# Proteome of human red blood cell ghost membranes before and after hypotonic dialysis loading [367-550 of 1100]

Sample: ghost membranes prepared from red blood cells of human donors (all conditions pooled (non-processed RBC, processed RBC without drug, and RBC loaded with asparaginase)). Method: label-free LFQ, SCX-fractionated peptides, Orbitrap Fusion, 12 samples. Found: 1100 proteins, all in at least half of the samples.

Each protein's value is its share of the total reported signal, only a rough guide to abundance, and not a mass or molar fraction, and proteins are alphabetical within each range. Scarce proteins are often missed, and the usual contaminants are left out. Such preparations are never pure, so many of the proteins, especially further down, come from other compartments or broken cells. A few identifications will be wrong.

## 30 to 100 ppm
ABCE1 (ATP-binding cassette sub-family E member 1); ACSL3 (Fatty acid CoA ligase Acsl3); ALDH9A1 (4-trimethylaminobutyraldehyde dehydrogenase); AMPD3 (AMP deaminase 3); ANKFY1 (Rabankyrin-5); ANP32A (Acidic leucine-rich nuclear phosphoprotein 32 family member A); AP2S1 (AP-2 complex subunit sigma); ARF1/ARF3 (ADP-ribosylation factor 1); ATG3 (Ubiquitin-like-conjugating enzyme ATG3); ATP11C (Phospholipid-transporting ATPase IG); ATP6V1D (V-type proton ATPase subunit D); ATP6V1H (V-type proton ATPase subunit H); CAB39 (Calcium-binding protein 39); CARM1 (Histone-arginine methyltransferase CARM1); CC2D1A (Coiled-coil and C2 domain-containing protein 1A); CFL1 (Cofilin-1); CIB1 (Calcium and integrin-binding protein 1); CKAP5 (Cytoskeleton-associated protein 5); CLTA (Clathrin light chain A); CLU (Clusterin); CNRIP1 (CB1 cannabinoid receptor-interacting protein 1); COPS6 (COP9 signalosome complex subunit 6).
COPS7A (COP9 signalosome complex subunit 7a); COPS7B (COP9 signalosome complex subunit 7b); CPT1A (Carnitine O-palmitoyltransferase 1, liver isoform); CTPS2 (CTP synthase 2); DCTN3 (Dynactin subunit 3); DCUN1D1 (DCN1-like protein 1); DHX9 (ATP-dependent RNA helicase A); DNAJA4 (DnaJ homolog subfamily A member 4); DNAJB2 (DnaJ homolog subfamily B member 2); DNAJB4 (DnaJ homolog subfamily B member 4); DNAJC5 (DnaJ homolog subfamily C member 5); EHBP1L1 (EH domain-binding protein 1-like protein 1); EIF2S1 (Eukaryotic translation initiation factor 2 subunit 1); EIF2S2 (Eukaryotic translation initiation factor 2 subunit 2); EIF5A/EIF5AL1 (Eukaryotic translation initiation factor 5A-1); EPB41L2 (Band 4.1-like protein 2); EPS15L1 (Epidermal growth factor receptor substrate 15-like 1); EZR (Ezrin); FARSA (Phenylalanine--tRNA ligase alpha subunit); FARSB (Phenylalanine--tRNA ligase beta subunit); FH (Fumarate hydratase, mitochondrial); G6PD (Glucose-6-phosphate 1-dehydrogenase).
GDI2 (Rab GDP dissociation inhibitor beta); GET3 (ATPase GET3); GNA13 (Guanine nucleotide-binding protein subunit alpha-13); GNG2 (Guanine nucleotide-binding protein G(I)/G(S)/G(O) subunit gamma-2); GOLT1B (Vesicle transport protein GOT1B); GRK6 (G protein-coupled receptor kinase 6); GSS (Glutathione synthetase); HAGH (Hydroxyacylglutathione hydrolase, mitochondrial); HMBS (Porphobilinogen deaminase); HSPB1 (Heat shock protein beta-1); HYOU1 (Hypoxia up-regulated protein 1); IDE (Insulin-degrading enzyme); IFIT5 (Interferon-induced protein with tetratricopeptide repeats 5); INPP5D (Phosphatidylinositol 3,4,5-trisphosphate 5-phosphatase 1); IST1 (IST1 homolog); KIF5B (Kinesin-1 heavy chain); LGALS9 (Galectin-9); LMAN1 (Protein ERGIC-53); LPCAT3 (Lysophospholipid acyltransferase 5); MAPRE1 (Microtubule-associated protein RP/EB family member 1); MBLAC2 (Acyl-coenzyme A thioesterase MBLAC2); MBOAT2 (Membrane-bound glycerophospholipid O-acyltransferase 2).
MDH1 (Malate dehydrogenase, cytoplasmic); MINPP1 (Multiple inositol polyphosphate phosphatase 1); MPDU1 (Mannose-P-dolichol utilization defect 1 protein); MYO18A (Unconventional myosin-XVIIIa); NCSTN (Nicastrin); NIF3L1 (NIF3-like protein 1); OLA1 (Obg-like ATPase 1); OPTN (Optineurin); P0DOX7 (Immunoglobulin kappa light chain); PAFAH1B1 (Platelet-activating factor acetylhydrolase IB subunit beta); PALS2 (Protein PALS2); PDIA4 (Protein disulfide-isomerase A4); PEPD (Xaa-Pro dipeptidase); PGK1 (Phosphoglycerate kinase 1); PI4K2A (Phosphatidylinositol 4-kinase type 2-alpha); PICALM (Phosphatidylinositol-binding clathrin assembly protein); PLIN3 (Perilipin-3); PLSCR4 (Phospholipid scramblase 4); PPIA (Peptidyl-prolyl cis-trans isomerase A); PPP5C (Serine/threonine-protein phosphatase 5); PPP6R3 (Serine/threonine-protein phosphatase 6 regulatory subunit 3); PRPSAP1 (Phosphoribosyl pyrophosphate synthase-associated protein 1).
PSMG1 (Proteasome assembly chaperone 1); QARS1 (Glutamine--tRNA ligase); QDPR (Dihydropteridine reductase); RAB8B (Ras-related protein Rab-8B); RANBP1 (Ran-specific GTPase-activating protein); RANGAP1 (Ran GTPase-activating protein 1); RAP2A (Ras-related protein Rap-2a); REEP5 (Receptor expression-enhancing protein 5); RELL1 (RELT-like protein 1); RRM1 (Ribonucleoside-diphosphate reductase large subunit); RTCA (RNA 3'-terminal phosphate cyclase); SH3BGRL2 (SH3 domain-binding glutamic acid-rich-like protein 2); SHMT1 (Serine hydroxymethyltransferase, cytosolic); SLC2A14/SLC2A3 (Solute carrier family 2, facilitated glucose transporter member 14); SLC43A1 (Large neutral amino acids transporter small subunit 3); SPTAN1 (Spectrin alpha chain, non-erythrocytic 1); STXBP2 (Syntaxin-binding protein 2); SYNGR2 (Synaptogyrin-2); TCEA1 (Transcription elongation factor A protein 1); TFG (Protein TFG); THEM6 (Protein THEM6); TMED2 (Transmembrane emp24 domain-containing protein 2).
TMED9 (Transmembrane emp24 domain-containing protein 9); TMEM30A (Cell cycle control protein 50A); TPI1 (Triosephosphate isomerase); TSN (Translin); TXN (Thioredoxin); TXNDC5 (Thioredoxin domain-containing protein 5); USP7 (Ubiquitin carboxyl-terminal hydrolase 7); VAC14 (Protein VAC14 homolog); VASP (Vasodilator-stimulated phosphoprotein); VPS4A (Vacuolar protein sorting-associated protein 4A); VTA1 (Vacuolar protein sorting-associated protein VTA1 homolog); WDR77 (Methylosome protein WDR77); WDR81 (WD repeat-containing protein 81); WDR91 (WD repeat-containing protein 91); XPO1 (Exportin-1); YBX3 (Y-box-binding protein 3); YWHAH (14-3-3 protein eta).

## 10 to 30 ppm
ACTR1B (Beta-centractin); AP2A2 (AP-2 complex subunit alpha-2); ARL6IP5 (PRA1 family protein 3); ATG7 (Ubiquitin-like modifier-activating enzyme ATG7); BAG2 (BAG family molecular chaperone regulator 2); BMP2K (BMP-2-inducible protein kinase); BNIP1 (Vesicle transport protein SEC20); CA2 (Carbonic anhydrase 2); CARHSP1 (Calcium-regulated heat-stable protein 1); CCS (Copper chaperone for superoxide dismutase); CDK2 (Cyclin-dependent kinase 2); COPS8 (COP9 signalosome complex subunit 8).
CUL4A (Cullin-4A); CUL5 (Cullin-5); DCTN4 (Dynactin subunit 4); EIF3J (Eukaryotic translation initiation factor 3 subunit J); EIF4A1 (Eukaryotic initiation factor 4A-I); EIF4B (Eukaryotic translation initiation factor 4B); ENO2 (Gamma-enolase); EPHX1 (Epoxide hydrolase 1); ESYT1 (Extended synaptotagmin-1); FAS (Tumor necrosis factor receptor superfamily member 6); FERMT3 (Fermitin family homolog 3); FLNA (Filamin-A).
GLRX3 (Glutaredoxin-3); GOT1 (Aspartate aminotransferase, cytoplasmic); HACD3 (Very-long-chain (3R)-3-hydroxyacyl-CoA dehydratase 3); HRAS (GTPase HRas); LCP1 (Plastin-2); MPP7 (MAGUK p55 subfamily member 7); NPEPPS (Puromycin-sensitive aminopeptidase); NPTN (Neuroplastin); PAFAH1B3 (Platelet-activating factor acetylhydrolase IB subunit alpha1); PCMT1 (Protein-L-isoaspartate(D-aspartate) O-methyltransferase); PDCD6IP (Programmed cell death 6-interacting protein); PFAS (Phosphoribosylformylglycinamidine synthase).
PIP5K1A (Phosphatidylinositol 4-phosphate 5-kinase type-1 alpha); PPP2CA (Serine/threonine-protein phosphatase 2A catalytic subunit alpha isoform); PSMD9 (26S proteasome non-ATPase regulatory subunit 9); ROCK2 (Rho-associated protein kinase 2); RPIA (Ribose-5-phosphate isomerase); RPLP2 (Large ribosomal subunit protein P2); RTN4 (Reticulon-4); SBDS (Ribosome maturation protein SBDS); SCFD1 (Sec1 family domain-containing protein 1); SLC19A1 (Reduced folate transporter); SOD1 (Superoxide dismutase [Cu-Zn]); STAM (Signal transducing adapter molecule 1).
SYNE1 (Nesprin-1); TMCC2 (Transmembrane and coiled-coil domains protein 2); TMEM63B (Mechanosensitive cation channel TMEM63B); TSC22D4 (TSC22 domain family protein 4); TSNAX (Translin-associated protein X); UROD (Uroporphyrinogen decarboxylase); USP47 (Ubiquitin carboxyl-terminal hydrolase 47); VAT1 (Synaptic vesicle membrane protein VAT-1 homolog); VPS13C (Intermembrane lipid transfer protein VPS13C).